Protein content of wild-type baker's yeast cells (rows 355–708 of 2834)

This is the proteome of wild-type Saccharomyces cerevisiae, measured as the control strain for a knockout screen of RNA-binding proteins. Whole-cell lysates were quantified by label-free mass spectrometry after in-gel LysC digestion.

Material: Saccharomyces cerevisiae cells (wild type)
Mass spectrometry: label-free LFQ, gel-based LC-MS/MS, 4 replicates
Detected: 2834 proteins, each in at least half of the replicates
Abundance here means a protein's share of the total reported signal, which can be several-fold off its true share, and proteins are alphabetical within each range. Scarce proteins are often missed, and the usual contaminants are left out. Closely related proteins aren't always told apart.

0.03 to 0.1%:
AAP1 – Alanine/arginine aminopeptidase [P37898]
ADE16 – Bifunctional purine biosynthesis protein ADE16 [P54113]
ADE2 – Phosphoribosylaminoimidazole carboxylase [P21264]
ADE4 – Amidophosphoribosyltransferase [P04046]
APT1 – Adenine phosphoribosyltransferase 1 [P49435]
ARO3 – Phospho-2-dehydro-3-deoxyheptonate aldolase, phenylalanine-inhibited [P14843]
ARP3 – Actin-related protein 3 [P47117]
CAR1 – Arginase [P00812]
CCT2 – T-complex protein 1 subunit beta [P39076]
CDS1 – Phosphatidate cytidylyltransferase [P38221]
CIT1 – Citrate synthase, mitochondrial [P00890]
CPA2 – Carbamoyl phosphate synthase arginine-specific large chain [P03965]
DHH1 – ATP-dependent RNA helicase DHH1 [P39517]
DPM1 – Dolichol-phosphate mannosyltransferase [P14020]
EDE1 – EH domain-containing and endocytosis protein 1 [P34216]
ERG11 – Lanosterol 14-alpha demethylase CYP51 [P10614]
ERG9 – Squalene synthase ERG9 [P29704]
FAA4 – Long-chain-fatty-acid--CoA ligase 4 [P47912]
FKS1 – 1,3-beta-glucan synthase component FKS1 [P38631]
FRD1 – Fumarate reductase 1 [P32614]
FUM1 – Fumarate hydratase, mitochondrial [P08417]
FUN12 – Eukaryotic translation initiation factor 5B [P39730]
FUR1 – Uracil phosphoribosyltransferase [P18562]
GAS1 – 1,3-beta-glucanosyltransferase GAS1 [P22146]
GCN20 – Protein GCN20 [P43535]
GCV2 – Glycine dehydrogenase (decarboxylating), mitochondrial [P49095]
GDI1 – Rab GDP-dissociation inhibitor [P39958]
GET3 – ATPase GET3 [Q12154]
GFA1 – Glutamine--fructose-6-phosphate aminotransferase [isomerizing] [P14742]
GLK1 – Glucokinase-1 [P17709]
GLR1 – Glutathione reductase [P41921]
GRE3 – NADPH-dependent aldose reductase GRE3 [P38715]
HCR1 – Eukaryotic translation initiation factor 3 subunit J [Q05775]
HHT1 – Histone H3 [P61830]
HIS7 – Imidazole glycerol phosphate synthase hisHF [P33734]
HNT1 – Adenosine 5'-monophosphoramidase HNT1 [Q04344]
HRI1 – Protein HRI1 [Q05905]
IDH1 – Isocitrate dehydrogenase [NAD] subunit 1, mitochondrial [P28834]
ILV1 – Threonine dehydratase, mitochondrial [P00927]
LAP3 – Cysteine proteinase 1, mitochondrial [Q01532]
LSC1 – Succinate--CoA ligase [ADP-forming] subunit alpha, mitochondrial [P53598]
LYS2 – L-2-aminoadipate reductase [P07702]
LYS9 – Saccharopine dehydrogenase [NADP(+), L-glutamate-forming] [P38999]
MAE1 – NAD-dependent malic enzyme, mitochondrial [P36013]
MAP1 – Methionine aminopeptidase 1 [Q01662]
MDH1 – Malate dehydrogenase, mitochondrial [P17505]
MDN1 – Midasin [Q12019]
MIR1 – Mitochondrial phosphate carrier protein [P23641]
MRH1 – Protein MRH1 [Q12117]
MVD1 – Diphosphomevalonate decarboxylase [P32377]
NAT1 – N-terminal acetyltransferase A complex subunit NAT1 [P12945]
NOP58 – Nucleolar protein 58 [Q12499]
NSP1 – Nucleoporin NSP1 [P14907]
NUG1 – Nuclear GTP-binding protein NUG1 [P40010]
NUP2 – Nucleoporin NUP2 [P32499]
PAA1 – Polyamine N-acetyltransferase 1 [Q12447]
PDX3 – Pyridoxamine 5'-phosphate oxidase [P38075]
PEX25 – Peroxisomal membrane protein PEX25 [Q02969]
PGM1 – Phosphoglucomutase 1 [P33401]
PGM2 – Phosphoglucomutase 2 [P37012]
POL30 – Proliferating cell nuclear antigen [P15873]
PRS3 – Ribose-phosphate pyrophosphokinase 3 [P38689]
QCR2 – Cytochrome b-c1 complex subunit 2, mitochondrial [P07257]
RIB4 – 6,7-dimethyl-8-ribityllumazine synthase [P50861]
RLP7 – Ribosome biogenesis protein RLP7 [P40693]
RPB2 – DNA-directed RNA polymerase II subunit RPB2 [P08518]
RPN5 – 26S proteasome regulatory subunit RPN5 [Q12250]
RPN6 – 26S proteasome regulatory subunit RPN6 [Q12377]
RPN7 – 26S proteasome regulatory subunit RPN7 [Q06103]
RPN9 – 26S proteasome regulatory subunit RPN9 [Q04062]
RPP1A – Large ribosomal subunit protein P1A [P05318]
RPP2B – Large ribosomal subunit protein P2B [P02400]
RPS19B – Small ribosomal subunit protein eS19B [P07281]
RPT2 – 26S proteasome regulatory subunit 4 homolog [P40327]
RPT5 – 26S proteasome regulatory subunit 6A [P33297]
RPT6 – 26S proteasome regulatory subunit 8 homolog [Q01939]
RVB1 – RuvB-like protein 1 [Q03940]
SAM2 – S-adenosylmethionine synthase 2 [P19358]
SAR1 – Small COPII coat GTPase SAR1 [P20606]
SBP1 – Single-stranded nucleic acid-binding protein [P10080]
SEC18 – Vesicular-fusion protein SEC18 [P18759]
SEC21 – Coatomer subunit gamma [P32074]
SEC24 – Protein transport protein SEC24 [P40482]
SEC26 – Coatomer subunit beta [P41810]
SFA1 – S-(hydroxymethyl)glutathione dehydrogenase [P32771]
SPT16 – FACT complex subunit SPT16 [P32558]
SRP1 – Importin subunit alpha [Q02821]
TCB3 – Tricalbin-3 [Q03640]
TCP1 – T-complex protein 1 subunit alpha [P12612]
TIF3 – Eukaryotic translation initiation factor 4B [P34167]
TPS2 – Trehalose-phosphatase [P31688]
TRP3 – Multifunctional tryptophan biosynthesis protein [P00937]
TUB1 – Tubulin alpha-1 chain [P09733]
TUB2 – Tubulin beta chain [P02557]
UBC4 – Ubiquitin-conjugating enzyme E2 4 [P15731]
VMA5 – V-type proton ATPase subunit C [P31412]
VTC2 – Vacuolar transporter chaperone complex subunit 2 [P43585]
YDL124W – NADPH-dependent alpha-keto amide reductase [Q07551]
YLR179C – Uncharacterized protein YLR179C [Q06252]
YMR315W – Uncharacterized protein YMR315W [Q04869]
YNR021W – UPF0674 endoplasmic reticulum membrane protein YNR021W [P53723]
YOP1 – Protein YOP1 [Q12402]
YPR1 – Aldehyde reductase YPR1 [Q12458]
ZWF1 – Glucose-6-phosphate 1-dehydrogenase [P11412]

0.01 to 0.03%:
AAH1 – Adenine deaminase [P53909]
ABP140 – tRNA(Thr) (cytosine(32)-N(3))-methyltransferase [Q08641]
ACO2 – Homocitrate dehydratase, mitochondrial [P39533]
AHA1 – Hsp90 co-chaperone AHA1 [Q12449]
AIM9 – Altered inheritance of mitochondria protein 9, mitochondrial [P40053]
AIP1 – Actin-interacting protein 1 [P46680]
ALO1 – D-arabinono-1,4-lactone oxidase [P54783]
AMD1 – AMP deaminase [P15274]
APE1 – Vacuolar aminopeptidase 1 [P14904]
APE4 – Aspartyl aminopeptidase 4 [P38821]
ARA1 – D-arabinose dehydrogenase [NAD(P)+] heavy chain [P38115]
ARC35 – Actin-related protein 2/3 complex subunit 2 [P53731]
ARF2 – ADP-ribosylation factor 2 [P19146]
ARI1 – NADPH-dependent aldehyde reductase ARI1 [P53111]
ARO7 – Chorismate mutase [P32178]
ARP2 – Actin-related protein 2 [P32381]
ARX1 – Probable metalloprotease ARX1 [Q03862]
ASP1 – L-asparaginase 1 [P38986]
ATP3 – ATP synthase subunit gamma, mitochondrial [P38077]
ATP5 – ATP synthase subunit 5, mitochondrial [P09457]
BAT2 – Branched-chain-amino-acid aminotransferase, cytosolic [P47176]
BBC1 – Myosin tail region-interacting protein MTI1 [P47068]
BCY1 – cAMP-dependent protein kinase regulatory subunit [P07278]
BEM2 – GTPase-activating protein BEM2/IPL2 [P39960]
BNA6 – Nicotinate-nucleotide pyrophosphorylase [carboxylating] [P43619]
BRX1 – Ribosome biogenesis protein BRX1 [Q08235]
CAJ1 – Protein CAJ1 [P39101]
CAP1 – F-actin-capping protein subunit alpha [P28495]
CBF5 – H/ACA ribonucleoprotein complex subunit CBF5 [P33322]
CBR1 – NADH-cytochrome b5 reductase 1 [P38626]
CCP1 – Cytochrome c peroxidase, mitochondrial [P00431]
CCS1 – Superoxide dismutase 1 copper chaperone [P40202]
CDC12 – Cell division control protein 12 [P32468]
CDC3 – Cell division control protein 3 [P32457]
CDC37 – Hsp90 co-chaperone Cdc37 [P06101]
CHA1 – Catabolic L-serine/threonine dehydratase [P25379]
CIC1 – Proteasome-interacting protein CIC1 [P38779]
CIR1 – Probable electron transfer flavoprotein subunit beta [P42940]
CKA2 – Casein kinase II subunit alpha' [P19454]
COR1 – Cytochrome b-c1 complex subunit 1, mitochondrial [P07256]
CPR3 – Peptidyl-prolyl cis-trans isomerase C, mitochondrial [P25719]
CPS1 – Carboxypeptidase S [P27614]
CRN1 – Coronin-like protein [Q06440]
CTR9 – RNA polymerase-associated protein CTR9 [P89105]
DBP5 – ATP-dependent RNA helicase DBP5 [P20449]
DCS1 – m7GpppX diphosphatase [Q06151]
DEF1 – RNA polymerase II degradation factor 1 [P35732]
DUR1,2 – Urea amidolyase [P32528]
ERB1 – Ribosome biogenesis protein ERB1 [Q04660]
ERG1 – Squalene epoxidase ERG1 [P32476]
ERG26 – Sterol-4-alpha-carboxylate 3-dehydrogenase ERG26, decarboxylating [P53199]
ERP1 – Protein ERP1 [Q05359]
ERV46 – ER-derived vesicles protein ERV46 [P39727]
FOL2 – GTP cyclohydrolase 1 [P51601]
FSH1 – Family of serine hydrolases 1 [P38777]
GCS1 – ADP-ribosylation factor GTPase-activating protein GCS1 [P35197]
GCV1 – Aminomethyltransferase, mitochondrial [P48015]
GDA1 – Guanosine-diphosphatase [P32621]
GGA2 – ADP-ribosylation factor-binding protein GGA2 [P38817]
GLO3 – ADP-ribosylation factor GTPase-activating protein GLO3 [P38682]
GPD2 – Glycerol-3-phosphate dehydrogenase [NAD(+)] 2, mitochondrial [P41911]
GPP2 – Glycerol-1-phosphate phosphohydrolase 2 [P40106]
GPX2 – Glutathione peroxidase-like peroxiredoxin 2 [P38143]
GSF2 – Glucose-signaling factor 2 [Q04697]
GSH2 – Glutathione synthetase GSH2 [Q08220]
HAS1 – ATP-dependent RNA helicase HAS1 [Q03532]
HCH1 – Hsp90 co-chaperone HCH1 [P53834]
HEK2 – Heterogeneous nuclear rnp K-like protein 2 [P38199]
HEM14 – Protoporphyrinogen oxidase [P40012]
HEM15 – Ferrochelatase, mitochondrial [P16622]
HMF1 – Protein HMF1 [P40037]
HOM3 – Aspartokinase [P10869]
HPT1 – Hypoxanthine-guanine phosphoribosyltransferase [Q04178]
HRP1 – Nuclear polyadenylated RNA-binding protein 4 [Q99383]
HSP10 – 10 kDa heat shock protein, mitochondrial [P38910]
HSP26 – Heat shock protein 26 [P15992]
HSP78 – Heat shock protein 78, mitochondrial [P33416]
HYR1 – Glutathione peroxidase-like peroxiredoxin HYR1 [P40581]
IDI1 – Isopentenyl-diphosphate delta-isomerase [P15496]
IKI3 – Elongator complex protein 1 [Q06706]
ILV6 – Acetolactate synthase small subunit, mitochondrial [P25605]
IMD2/IMD1 – Inosine-5'-monophosphate dehydrogenase 2 [P38697]
IMD4 – Inosine-5'-monophosphate dehydrogenase 4 [P50094]
ISW1 – ISWI chromatin-remodeling complex ATPase ISW1 [P38144]
KAP95 – Importin subunit beta-1 [Q06142]
KRE2 – Glycolipid 2-alpha-mannosyltransferase [P27809]
KTR1 – Alpha-1,2 mannosyltransferase KTR1 [P27810]
LAP2 – Leucine aminopeptidase 2 [Q10740]
LEU9 – 2-isopropylmalate synthase 2, mitochondrial [Q12166]
LIA1 – Deoxyhypusine hydroxylase [P47120]
LSC2 – Succinate--CoA ligase [ADP-forming] subunit beta, mitochondrial [P53312]
LSG1 – Large subunit GTPase 1 [P53145]
LYS1 – Saccharopine dehydrogenase [NAD(+), L-lysine-forming] [P38998]
LYS12 – Homoisocitrate dehydrogenase, mitochondrial [P40495]
LYS4 – Homoaconitase, mitochondrial [P49367]
MAP2 – Methionine aminopeptidase 2 [P38174]
MCK1 – Protein kinase MCK1 [P21965]
MCR1 – NADH-cytochrome b5 reductase 2 [P36060]
MDH3 – Malate dehydrogenase, peroxisomal [P32419]
MET22 – 3'(2'),5'-bisphosphate nucleotidase [P32179]
MET5 – Sulfite reductase [NADPH] subunit beta [P47169]
MET7 – Folylpolyglutamate synthase [Q08645]
MEU1 – S-methyl-5'-thioadenosine phosphorylase [Q07938]
MLP1 – Protein MLP1 [Q02455]
MNN2 – Alpha-1,2-mannosyltransferase MNN2 [P38069]
MRI1 – Methylthioribose-1-phosphate isomerase [Q06489]
MRT4 – Ribosome assembly factor MRT4 [P33201]
MTC1 – Maintenance of telomere capping protein 1 [P47018]
MTD1 – Methylenetetrahydrofolate dehydrogenase [NAD(+)] [Q02046]
MTR4 – ATP-dependent RNA helicase DOB1 [P47047]
MYO2 – Myosin-2 [P19524]
MYO5 – Myosin-5 [Q04439]
NCP1 – NADPH--cytochrome P450 reductase [P16603]
NDE1 – External NADH-ubiquinone oxidoreductase 1, mitochondrial [P40215]
NIF3 – NGG1-interacting factor 3 [P53081]
NOG2 – Nucleolar GTP-binding protein 2 [P53742]
NOP13 – Nucleolar protein 13 [P53883]
NOP2 – 25S rRNA (cytosine(2870)-C(5))-methyltransferase [P40991]
NOP7 – Pescadillo homolog [P53261]
NPL3 – Serine/arginine (SR)-type shuttling mRNA binding protein NPL3 [Q01560]
OLE1 – Acyl-CoA desaturase 1 [P21147]
OXP1 – 5-oxoprolinase [P28273]
PAN5 – 2-dehydropantoate 2-reductase [P38787]
PAT1 – Deadenylation-dependent mRNA-decapping factor PAT1 [P25644]
PCM1 – Phosphoacetylglucosamine mutase [P38628]
PCS60 – Oxalate--CoA ligase [P38137]
PDR16 – Phosphatidylinositol transfer protein PDR16 [P53860]
PDR5 – Pleiotropic ABC efflux transporter of multiple drugs [P33302]
PEP1 – Vacuolar protein sorting/targeting protein VPS10 [P32319]
PHO13 – 4-nitrophenylphosphatase [P19881]
PHO81 – Phosphate system positive regulatory protein PHO81 [P17442]
PIM1 – Lon protease homolog, mitochondrial [P36775]
PMR1 – Calcium-transporting ATPase 1 [P13586]
PMT2 – Dolichyl-phosphate-mannose--protein mannosyltransferase 2 [P31382]
PNC1 – Nicotinamidase [P53184]
POB3 – FACT complex subunit POB3 [Q04636]
PPX1 – Polyphosphatase [P38698]
PRD1 – Saccharolysin [P25375]
PRE10 – Probable proteasome subunit alpha type-7 [P21242]
PRE5 – Proteasome subunit alpha type-6 [P40302]
PRE6 – Proteasome subunit alpha type-4 [P40303]
PRE7 – Proteasome subunit beta type-6 [P23724]
PRE8 – Proteasome subunit alpha type-2 [P23639]
PRE9 – Proteasome subunit alpha type-3 [P23638]
PRS1 – Ribose-phosphate pyrophosphokinase 1 [P32895]
PRS5 – Ribose-phosphate pyrophosphokinase 5 [Q12265]
PSE1 – Importin subunit beta-3 [P32337]
PST2 – Protoplast secreted protein 2 [Q12335]
PSY2 – Serine/threonine-protein phosphatase 4 regulatory subunit 3 [P40164]
PUB1 – Nuclear and cytoplasmic polyadenylated RNA-binding protein PUB1 [P32588]
PUF6 – Pumilio homology domain family member 6 [Q04373]
PUP2 – Proteasome subunit alpha type-5 [P32379]
PUS1 – tRNA pseudouridine synthase 1 [Q12211]
PUS7 – Multisubstrate pseudouridine synthase 7 [Q08647]
PYC1 – Pyruvate carboxylase 1 [P11154]
QNS1 – Glutamine-dependent NAD(+) synthetase [P38795]
RBG2 – Ribosome-interacting GTPase 2 [P53295]
RET2 – Coatomer subunit delta [P43621]
RFA1 – Replication factor A protein 1 [P22336]
RKI1 – Ribose-5-phosphate isomerase [Q12189]
RPA43 – DNA-directed RNA polymerase I subunit RPA43 [P46669]
RPB4 – DNA-directed RNA polymerase II subunit RPB4 [P20433]
RPB5 – DNA-directed RNA polymerases I, II, and III subunit RPABC1 [P20434]
RPC10 – DNA-directed RNA polymerases I, II, and III subunit RPABC4 [P40422]
RPC40 – DNA-directed RNA polymerases I and III subunit RPAC1 [P07703]
RPE1 – Ribulose-phosphate 3-epimerase [P46969]
RPL37B – Large ribosomal subunit protein eL37B [P51402]
RPN12 – 26S proteasome regulatory subunit RPN12 [P32496]
RPN3 – 26S proteasome regulatory subunit RPN3 [P40016]
RPN8 – 26S proteasome regulatory subunit RPN8 [Q08723]
RPO31 – DNA-directed RNA polymerase III subunit RPC1 [P04051]
RPP1B – Large ribosomal subunit protein P1B [P10622]
RPS26B – Small ribosomal subunit protein eS26B [P39939]
RPT1 – 26S proteasome regulatory subunit 7 homolog [P33299]
RVB2 – RuvB-like protein 2 [Q12464]
RVS161 – Reduced viability upon starvation protein 161 [P25343]
RVS167 – Reduced viability upon starvation protein 167 [P39743]
SAC1 – Phosphatidylinositol-3-phosphatase SAC1 [P32368]
SAM4 – Homocysteine S-methyltransferase 2 [Q08985]
SBA1 – Co-chaperone protein SBA1 [P28707]
SCL1 – Proteasome subunit alpha type-1 [P21243]
SCS2 – Vesicle-associated membrane protein-associated protein SCS2 [P40075]
SEC13 – Protein transport protein SEC13 [Q04491]
SEC23 – Protein transport protein SEC23 [P15303]
SEC61 – Protein transport protein SEC61 [P32915]
SEC63 – Protein translocation protein SEC63 [P14906]
SEC7 – ADP-ribosylation factor guanine nucleotide-exchange factor SEC7 [P11075]
SER33 – D-3-phosphoglycerate dehydrogenase 2 [P40510]
SEY1 – Protein SEY1 [Q99287]
SFM1 – Protein arginine N-methyltransferase SFM1 [Q12314]
SHE10 – Outer spore wall assembly protein SHE10 [P53075]
SHP1 – UBX domain-containing protein 1 [P34223]
SKI3 – Superkiller protein 3 [P17883]
SNU13 – 13 kDa ribonucleoprotein-associated protein [P39990]
SOD2 – Superoxide dismutase [Mn], mitochondrial [P00447]
SPT5 – Transcription elongation factor SPT5 [P27692]
SPT6 – Transcription elongation factor SPT6 [P23615]
SRM1 – Guanine nucleotide exchange factor SRM1 [P21827]
SRO9 – RNA-binding protein SRO9 [P25567]
SRP68 – Signal recognition particle subunit SRP68 [P38687]
SSA4 – Heat shock protein SSA4 [P22202]
SSB1 – Ribosome-associated molecular chaperone SSB1 [P11484]
SSD1 – Protein SSD1 [P24276]
STE23 – A-factor-processing enzyme [Q06010]
STE24 – CAAX prenyl protease 1 [P47154]
SUI3 – Eukaryotic translation initiation factor 2 subunit beta [P09064]
SUP35 – Eukaryotic peptide chain release factor GTP-binding subunit [P05453]
SXM1 – Importin beta SMX1 [Q04175]
THR1 – Homoserine kinase [P17423]
TIF11 – Eukaryotic translation initiation factor 1A [P38912]
TIM44 – Mitochondrial import inner membrane translocase subunit TIM44 [Q01852]
TMA108 – Protein TMA108 [P40462]
TOM40 – Mitochondrial import receptor subunit TOM40 [P23644]
TPA1 – Prolyl 3,4-dihydroxylase TPA1 [P40032]
TPD3 – Protein phosphatase PP2A regulatory subunit A [P31383]
TPS1 – Alpha,alpha-trehalose-phosphate synthase [UDP-forming] 56 kDa subunit [Q00764]
TPS3 – Trehalose synthase complex regulatory subunit TPS3 [P38426]
TRM1 – tRNA (guanine(26)-N(2))-dimethyltransferase, mitochondrial [P15565]
TRM3 – tRNA (guanosine(18)-2'-O)-methyltransferase [Q07527]
TSC13 – Very-long-chain enoyl-CoA reductase [Q99190]
TSL1 – Trehalose synthase complex regulatory subunit TSL1 [P38427]
TUF1 – Elongation factor Tu, mitochondrial [P02992]
TUP1 – General transcriptional corepressor TUP1 [P16649]
UBI4 – Polyubiquitin [P0CG63]
UBP6 – Ubiquitin carboxyl-terminal hydrolase 6 [P43593]
UFD2 – E4 ubiquitin-protein ligase UFD2 [P54860]
UGA1 – 4-aminobutyrate aminotransferase [P17649]
URA6 – Uridylate kinase [P15700]
UTP10 – U3 small nucleolar RNA-associated protein 10 [P42945]
VAC8 – Vacuolar protein 8 [P39968]
VIP1 – Inositol hexakisphosphate and diphosphoinositol-pentakisphosphate kinase [Q06685]
VMA10 – V-type proton ATPase subunit G [P48836]
VMA8 – V-type proton ATPase subunit D [P32610]
VPH1 – V-type proton ATPase subunit a, vacuolar isoform [P32563]
YBL036C – Pyridoxal phosphate homeostasis protein [P38197]
YBT1 – ATP-dependent bile acid permease [P32386]
YER156C – MYG1 protein YER156C [P40093]
YGR054W – Eukaryotic translation initiation factor 2A [P53235]
YJL055W – LOG family protein YJL055W [P47044]
YKT6 – Synaptobrevin homolog YKT6 [P36015]
YNK1 – Nucleoside diphosphate kinase [P36010]
YNL134C – Uncharacterized protein YNL134C [P53912]
YOL057W – Probable dipeptidyl peptidase 3 [Q08225]
YOL098C – Uncharacterized protein YOL098C [Q12496]
YPL225W – Protein PBDC1 homolog [Q08971]
YPR148C – Uncharacterized protein YPR148C [Q06523]
YPT1 – GTP-binding protein YPT1 [P01123]
YPT52 – GTP-binding protein YPT52 [P36018]
ZEO1 – Protein ZEO1 [Q08245]
ZPR1 – Zinc finger chaperone ZPR1 [P53303]